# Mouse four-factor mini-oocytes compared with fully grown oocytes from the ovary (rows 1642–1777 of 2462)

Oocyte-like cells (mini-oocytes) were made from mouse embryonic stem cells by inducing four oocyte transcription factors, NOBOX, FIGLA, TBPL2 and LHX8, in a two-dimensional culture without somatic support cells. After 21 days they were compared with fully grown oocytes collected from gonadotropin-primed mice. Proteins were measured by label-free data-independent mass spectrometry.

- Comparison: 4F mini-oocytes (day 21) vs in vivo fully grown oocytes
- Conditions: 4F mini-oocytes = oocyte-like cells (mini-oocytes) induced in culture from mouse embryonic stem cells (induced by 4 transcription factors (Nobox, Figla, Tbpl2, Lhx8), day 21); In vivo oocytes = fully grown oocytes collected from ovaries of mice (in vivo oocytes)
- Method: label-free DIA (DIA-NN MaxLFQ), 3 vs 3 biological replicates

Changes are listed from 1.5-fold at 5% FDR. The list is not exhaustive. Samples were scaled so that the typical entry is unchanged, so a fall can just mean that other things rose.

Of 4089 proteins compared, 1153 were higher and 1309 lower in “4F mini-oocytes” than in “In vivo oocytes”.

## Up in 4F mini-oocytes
{"gene name": "Setd3", "description": "Actin-histidine N-methyltransferase", "fold change": "2x", "q": "2e-05"}
{"gene name": "Ppp4r2", "description": "Protein phosphatase 4, regulatory subunit 2", "fold change": "2x", "q": 0.005}
{"gene name": "Trafd1", "description": "TRAF-type zinc finger domain-containing protein 1", "fold change": "2x", "q": 0.001}
{"gene name": "Stat3", "description": "Signal transducer and activator of transcription 3", "fold change": "2x", "q": "2e-05"}
{"gene name": "Kdsr", "description": "3-ketodihydrosphingosine reductase", "fold change": "2x", "q": 0.008}
{"gene name": "Ints4", "description": "Integrator complex subunit 4", "fold change": "2x", "q": 0.005}
{"gene name": "Srp54", "description": "Signal recognition particle subunit SRP54", "fold change": "2x", "q": 0.0001}
{"gene name": "Kif14", "description": "Kinesin-like protein KIF14", "fold change": "2x", "q": 0.002}
{"gene name": "Manf", "description": "Mesencephalic astrocyte-derived neurotrophic factor", "fold change": "2x", "q": 0.001}
{"gene name": "Klhl42", "description": "Kelch-like protein 42", "fold change": "2x", "q": 0.04}
{"gene name": "Tiprl", "description": "TIP41-like protein", "fold change": "2x", "q": 0.0003}
{"gene name": "Cep72", "description": "Centrosomal protein of 72 kDa", "fold change": "2x", "q": "5e-05"}
{"gene name": "Gpt2", "description": "Alanine aminotransferase 2", "fold change": "2x", "q": 0.0003}
{"gene name": "Mrpl24", "description": "Large ribosomal subunit protein uL24m", "fold change": "2x", "q": 0.0006}
{"gene name": "Cars1", "description": "Cysteine--tRNA ligase, cytoplasmic", "fold change": "2x", "q": "2e-05"}
{"gene name": "Dst", "description": "Dystonin", "fold change": "2x", "q": "7e-05"}
{"gene name": "Glmp", "description": "Glycosylated lysosomal membrane protein", "fold change": "2x", "q": 0.0006}
{"gene name": "Dhx15", "description": "ATP-dependent RNA helicase DHX15", "fold change": "2x", "q": 0.0007}
{"gene name": "Rps28", "description": "Small ribosomal subunit protein eS28", "fold change": "2x", "q": "8e-05"}
{"gene name": "Chid1", "description": "Chitinase domain-containing protein 1", "fold change": "2x", "q": "7e-05"}
{"gene name": "Zwint", "description": "Outer kinetochore KNL1 complex subunit ZWINT", "fold change": "2x", "q": 0.0009}
{"gene name": "Aplf", "description": "Aprataxin and PNK-like factor", "fold change": "2x", "q": "4e-05"}
{"gene name": "Pals2", "description": "Protein PALS2", "fold change": "2x", "q": 0.0003}
{"gene name": "Mrpl37", "description": "Large ribosomal subunit protein mL37", "fold change": "2x", "q": 0.009}
{"gene name": "Inppl1", "description": "Phosphatidylinositol 3,4,5-trisphosphate 5-phosphatase 2", "fold change": "2x", "q": "8e-05"}
{"gene name": "Hgh1", "description": "Protein HGH1 homolog", "fold change": "2x", "q": "4e-05"}
{"gene name": "Osgep", "description": "tRNA N6-adenosine threonylcarbamoyltransferase", "fold change": "2x", "q": 0.002}
{"gene name": "Prkar2a", "description": "cAMP-dependent protein kinase type II-alpha regulatory subunit", "fold change": "2x", "q": "7e-05"}
{"gene name": "Alg3", "description": "Dol-P-Man:Man(5)GlcNAc(2)-PP-Dol alpha-1,3-mannosyltransferase", "fold change": "2x", "q": 0.0009}
{"gene name": "Haus2", "description": "HAUS augmin-like complex subunit 2", "fold change": "2x", "q": 0.004}
{"gene name": "Chn1", "description": "N-chimaerin", "fold change": "2x", "q": "9e-05"}
{"gene name": "Agl", "description": "Glycogen debranching enzyme", "fold change": "2x", "q": "9e-05"}
{"gene name": "Pgap1", "description": "GPI inositol-deacylase", "fold change": "2x", "q": 0.0004}
{"gene name": "Ripk2", "description": "Receptor-interacting serine/threonine-protein kinase 2", "fold change": "2x", "q": 0.0007}
{"gene name": "Dctn2", "description": "Dynactin subunit 2", "fold change": "2x", "q": "5e-05"}
{"gene name": "Fbxl2", "description": "F-box/LRR-repeat protein 2", "fold change": "2x", "q": 0.005}
{"gene name": "Huwe1", "description": "E3 ubiquitin-protein ligase HUWE1", "fold change": "2x", "q": "3e-05"}
{"gene name": "Ppm1f", "description": "Protein phosphatase 1F", "fold change": "2x", "q": 0.0003}
{"gene name": "Pdxdc1", "description": "Pyridoxal-dependent decarboxylase domain-containing protein 1", "fold change": "2x", "q": "6e-05"}
{"gene name": "Sptbn1", "description": "Spectrin beta chain, non-erythrocytic 1", "fold change": "2x", "q": "3e-05"}
{"gene name": "Cstf1", "description": "Cleavage stimulation factor subunit 1", "fold change": "2x", "q": 0.0002}
{"gene name": "Vars2", "description": "Valine--tRNA ligase, mitochondrial", "fold change": "2x", "q": 0.0001}
{"gene name": "Gfus", "description": "GDP-L-fucose synthase", "fold change": "2x", "q": 0.008}
{"gene name": "Dek", "description": "Protein DEK", "fold change": "2x", "q": 0.0001}
{"gene name": "Tmem94", "description": "Transmembrane protein 94", "fold change": "2x", "q": 0.002}
{"gene name": "Itch", "description": "E3 ubiquitin-protein ligase Itchy", "fold change": "2x", "q": 0.002}
{"gene name": "Grpel1", "description": "GrpE protein homolog 1, mitochondrial", "fold change": "2x", "q": 0.0003}
{"gene name": "Foxred1", "description": "FAD-dependent oxidoreductase domain-containing protein 1", "fold change": "2x", "q": 0.008}
{"gene name": "Mctp2", "description": "Multiple C2 and transmembrane domain-containing protein 2", "fold change": "2x", "q": 0.0005}
{"gene name": "Usp16", "description": "Ubiquitin carboxyl-terminal hydrolase 16", "fold change": "2x", "q": "7e-05"}
{"gene name": "Gipc1", "description": "PDZ domain-containing protein GIPC1", "fold change": "1.9x", "q": 0.0003}
{"gene name": "Stam2", "description": "Signal transducing adapter molecule 2", "fold change": "1.9x", "q": 0.0002}
{"gene name": "Ptpn23", "description": "Tyrosine-protein phosphatase non-receptor type 23", "fold change": "1.9x", "q": "3e-05"}
{"gene name": "Hmgcs1", "description": "Hydroxymethylglutaryl-CoA synthase, cytoplasmic", "fold change": "1.9x", "q": 0.001}
{"gene name": "Rbfox2", "description": "RNA binding protein fox-1 homolog 2", "fold change": "1.9x", "q": 0.0003}
{"gene name": "Smug1", "description": "Single-strand selective monofunctional uracil DNA glycosylase", "fold change": "1.9x", "q": 0.0002}
{"gene name": "Exosc9", "description": "Exosome complex component RRP45", "fold change": "1.9x", "q": 0.0003}
{"gene name": "Rps10", "description": "Small ribosomal subunit protein eS10", "fold change": "1.9x", "q": 0.0001}
{"gene name": "Pigx", "description": "GPI alpha-1,4-mannosyltransferase I, stabilizing subunit", "fold change": "1.9x", "q": 0.0003}
{"gene name": "Atp2b4", "description": "Calcium-transporting ATPase", "fold change": "1.9x", "q": 0.001}
{"gene name": "Ncl", "description": "Nucleolin", "fold change": "1.9x", "q": 0.0004}
{"gene name": "Dscc1", "description": "Sister chromatid cohesion protein DCC1", "fold change": "1.9x", "q": 0.0001}
{"gene name": "Prim1", "description": "DNA primase small subunit", "fold change": "1.9x", "q": 0.0001}
{"gene name": "Frg1", "description": "Protein FRG1", "fold change": "1.9x", "q": 0.001}
{"gene name": "Safb2", "description": "Scaffold attachment factor B2", "fold change": "1.9x", "q": 0.0002}
{"gene name": "Eif2b2", "description": "Translation initiation factor eIF2B subunit beta", "fold change": "1.9x", "q": 0.0008}
{"gene name": "Edem3", "description": "alpha-1,2-Mannosidase", "fold change": "1.9x", "q": 0.0002}
{"gene name": "Cul3", "description": "Cullin-3", "fold change": "1.9x", "q": "2e-05"}

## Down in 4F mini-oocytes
{"gene": "Arpp19", "name": "cAMP-regulated phosphoprotein 19", "fold change": "2.1x", "q": 0.0003}
{"gene": "Nexn", "name": "Nexilin", "fold change": "2.1x", "q": "8e-05"}
{"gene": "Aspscr1", "name": "Tether containing UBX domain for GLUT4", "fold change": "2.1x", "q": 0.001}
{"gene": "Lpcat4", "name": "Lysophospholipid acyltransferase LPCAT4", "fold change": "2.1x", "q": "7e-05"}
{"gene": "Afg3l2", "name": "Mitochondrial inner membrane m-AAA protease component AFG3L2", "fold change": "2.1x", "q": "2e-05"}
{"gene": "Eef1akmt1", "name": "EEF1A lysine methyltransferase 1", "fold change": "2.1x", "q": 0.0006}
{"gene": "Hscb", "name": "Iron-sulfur cluster co-chaperone protein HscB", "fold change": "2.1x", "q": "4e-05"}
{"gene": "Casp2", "name": "Caspase-2", "fold change": "2.1x", "q": 0.004}
{"gene": "Ergic1", "name": "Endoplasmic reticulum-Golgi intermediate compartment protein 1", "fold change": "2.1x", "q": 0.001}
{"gene": "Actr3", "name": "Actin-related protein 3", "fold change": "2.1x", "q": 0.0002}
{"gene": "Tmem65", "name": "Transmembrane protein 65", "fold change": "2.1x", "q": 0.004}
{"gene": "Cyrib", "name": "CYFIP-related Rac1 interactor B", "fold change": "2.1x", "q": 0.007}
{"gene": "Gstp2", "name": "Glutathione S-transferase P 2", "fold change": "2.1x", "q": 0.0001}
{"gene": "Hsbp1", "name": "Heat shock factor-binding protein 1", "fold change": "2.1x", "q": 0.0001}
{"gene": "Stk25", "name": "Serine/threonine-protein kinase 25", "fold change": "2x", "q": 0.0001}
{"gene": "Gars1", "name": "Glycine--tRNA ligase", "fold change": "2x", "q": "7e-05"}
{"gene": "Arpc4", "name": "Actin-related protein 2/3 complex subunit 4", "fold change": "2x", "q": 0.008}
{"gene": "Rai14", "name": "Ankycorbin", "fold change": "2x", "q": 0.0005}
{"gene": "Dcaf1", "name": "DDB1- and CUL4-associated factor 1", "fold change": "2x", "q": "4e-05"}
{"gene": "Carnmt1", "name": "Carnosine N-methyltransferase", "fold change": "2x", "q": 0.0005}
{"gene": "Hdlbp", "name": "Vigilin", "fold change": "2x", "q": "3e-05"}
{"gene": "Cul4a", "name": "Cullin-4A", "fold change": "2x", "q": "3e-05"}
{"gene": "Ldlrap1", "name": "Low density lipoprotein receptor adapter protein 1", "fold change": "2x", "q": 0.03}
{"gene": "Hspd1", "name": "60 kDa heat shock protein, mitochondrial", "fold change": "2x", "q": "1e-05"}
{"gene": "Cab39l", "name": "Calcium-binding protein 39-like", "fold change": "2x", "q": "2e-05"}
{"gene": "Mtfmt", "name": "Methionyl-tRNA formyltransferase, mitochondrial", "fold change": "2x", "q": 0.002}
{"gene": "Rabggtb", "name": "Geranylgeranyl transferase type-2 subunit beta", "fold change": "2x", "q": 0.003}
{"gene": "Usp20", "name": "Ubiquitin carboxyl-terminal hydrolase 20", "fold change": "2x", "q": 0.0002}
{"gene": "Syne3", "name": "Nesprin-3", "fold change": "2x", "q": 0.004}
{"gene": "Pdia4", "name": "Protein disulfide-isomerase A4", "fold change": "2x", "q": 0.0005}
{"gene": "Atp2c1", "name": "Calcium-transporting ATPase type 2C member 1", "fold change": "2x", "q": "3e-05"}
{"gene": "Sh3bgrl2", "name": "SH3 domain-binding glutamic acid-rich-like protein 2", "fold change": "2x", "q": 0.001}
{"gene": "Hsp90aa1", "name": "Heat shock protein HSP 90-alpha", "fold change": "2x", "q": 0.001}
{"gene": "Atp8a1", "name": "Phospholipid-transporting ATPase IA", "fold change": "2x", "q": "7e-05"}
{"gene": "Gps1", "name": "COP9 signalosome complex subunit 1", "fold change": "2x", "q": "3e-05"}
{"gene": "Actbl2", "name": "Beta-actin-like protein 2", "fold change": "2x", "q": "8e-05"}
{"gene": "Banp", "name": "Protein BANP", "fold change": "2x", "q": 0.002}
{"gene": "Rnf17", "name": "RING finger protein 17", "fold change": "2x", "q": 0.0005}
{"gene": "Nt5dc3", "name": "5'-nucleotidase domain-containing protein 3", "fold change": "2x", "q": 0.001}
{"gene": "Uso1", "name": "General vesicular transport factor p115", "fold change": "2x", "q": "4e-05"}
{"gene": "Map4", "name": "Microtubule-associated protein 4", "fold change": "2x", "q": "2e-05"}
{"gene": "Sec24c", "name": "SEC24 homolog C, COPII coat complex component", "fold change": "2x", "q": 0.0005}
{"gene": "Zwilch", "name": "Protein zwilch homolog", "fold change": "2x", "q": "7e-05"}
{"gene": "Tdrkh", "name": "Tudor and KH domain-containing protein", "fold change": "2x", "q": 0.0005}
{"gene": "Abhd6", "name": "Monoacylglycerol lipase ABHD6", "fold change": "2x", "q": "9e-05"}
{"gene": "Arl8b", "name": "ADP-ribosylation factor-like protein 8B", "fold change": "2x", "q": 0.002}
{"gene": "Uba2", "name": "SUMO-activating enzyme subunit 2", "fold change": "2x", "q": 0.001}
{"gene": "Fam118b", "name": "Protein FAM118B", "fold change": "2x", "q": 0.001}
{"gene": "Prr14", "name": "Proline-rich protein 14", "fold change": "2x", "q": 0.004}
{"gene": "Flad1", "name": "FAD synthase", "fold change": "2x", "q": 0.002}
{"gene": "Cd36", "name": "Platelet glycoprotein 4", "fold change": "2x", "q": 0.0003}
{"gene": "Pcyox1l", "name": "Prenylcysteine oxidase 1-like", "fold change": "2x", "q": 0.0004}
{"gene": "Atp6v1e1", "name": "V-type proton ATPase subunit E 1", "fold change": "2x", "q": 0.02}
{"gene": "Fars2", "name": "Phenylalanine--tRNA ligase, mitochondrial", "fold change": "2x", "q": "8e-05"}
{"gene": "Ttc33", "name": "Tetratricopeptide repeat protein 33", "fold change": "2x", "q": 0.0009}
{"gene": "Snap47", "name": "Synaptosomal-associated protein 47", "fold change": "2x", "q": 0.0004}
{"gene": "Eno1", "name": "Alpha-enolase", "fold change": "2x", "q": "4e-05"}
{"gene": "Snap29", "name": "Synaptosomal-associated protein 29", "fold change": "2x", "q": "6e-05"}
{"gene": "Armc1", "name": "Armadillo repeat-containing protein 1", "fold change": "2x", "q": 0.0004}
{"gene": "Septin9", "name": "Septin-9", "fold change": "2x", "q": 0.03}
{"gene": "Qdpr", "name": "Dihydropteridine reductase", "fold change": "2x", "q": 0.0002}
{"gene": "Slc35a4", "name": "", "fold change": "2x", "q": 0.002}
{"gene": "Plekhm1", "name": "Pleckstrin homology domain-containing family M member 1", "fold change": "2x", "q": 0.0006}
{"gene": "Cog7", "name": "Conserved oligomeric Golgi complex subunit 7", "fold change": "2x", "q": 0.0003}
{"gene": "Capg", "name": "Macrophage-capping protein", "fold change": "2x", "q": 0.004}
{"gene": "Fem1aa", "name": "Protein fem-1 homolog A-A", "fold change": "2x", "q": 0.01}
{"gene": "Hsp90b1", "name": "Endoplasmin", "fold change": "1.9x", "q": "4e-05"}
{"gene": "Hyou1", "name": "Hypoxia up-regulated protein 1", "fold change": "1.9x", "q": 0.001}